# Nuclear receptor coactivator (NCOA2), Gallus gallus

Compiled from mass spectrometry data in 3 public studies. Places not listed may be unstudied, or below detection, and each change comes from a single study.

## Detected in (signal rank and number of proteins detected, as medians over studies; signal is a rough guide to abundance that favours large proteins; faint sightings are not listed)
liver	#1900 of 5300 (1 study)
bursa of Fabricius (Gallus gallus with Reticuloendotheliosis virus)	#2700 of 5600 (1 study)
DT40 cells	#3800 of 6100 (1 study)